## PLEOSDRAFT_1024554, HpcH_HpaI domain-containing protein in Pleurotus ostreatus

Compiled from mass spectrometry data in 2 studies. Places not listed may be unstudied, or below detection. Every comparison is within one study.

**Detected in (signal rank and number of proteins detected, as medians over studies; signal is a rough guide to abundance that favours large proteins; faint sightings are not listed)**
- cultured cells | no. 1200 of 3500 (2 studies, 610 to 1700)

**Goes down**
- Pleurotus ostreatus mycelium grown in submerged culture; 70% glucose/30% xylose vs glucose only as carbon source: 1.6x (n=2)
- Pleurotus ostreatus mycelium grown in submerged culture; 30% glucose/70% xylose vs glucose only as carbon source: 1.6x (n=2)